Title: Y45G12B.3 (L-2-hydroxyglutarate dehydrogenase, mitochondrial) in Caenorhabditis elegans

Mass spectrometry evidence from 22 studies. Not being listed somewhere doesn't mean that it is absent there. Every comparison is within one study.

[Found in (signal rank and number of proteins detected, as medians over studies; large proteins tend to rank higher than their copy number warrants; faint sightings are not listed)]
* young adult: no. 1300 of 5200 (2 studies, 1200 to 1400)
* whole organism: no. 1300 of 4100 (6 studies, 1000 to 1700)
* whole animal: no. 1500 of 5000 (3 studies, 1200 to 1900)
* gravid adult: no. 1200 of 3400 (1 study)
* L4 larva: no. 1800 of 6000 (1 study)
* larva: no. 1300 of 3300 (1 study)
* whole body: no. 1700 of 5200 (6 studies, 1300 to 2700)

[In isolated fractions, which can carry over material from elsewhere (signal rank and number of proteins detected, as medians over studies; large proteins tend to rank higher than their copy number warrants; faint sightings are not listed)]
* whole-animal lysate, insoluble fraction: no. 500 of 2700 (1 study)
* whole-animal lysate, soluble fraction: no. 1000 of 4000 (1 study)

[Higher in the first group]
* polysome fraction of Caenorhabditis elegans; GCN1 mutant vs wild type, young: 1.9-fold (n=3)
* whole adult wild-type Caenorhabditis elegans worms; 15 °C vs 20 °C, both vehicle control (HCl): 1.7-fold (n=4)

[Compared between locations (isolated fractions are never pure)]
* Caenorhabditis elegans; gonad vs intestine, tissue pooled from five worms: 5.2-fold lower (n=4)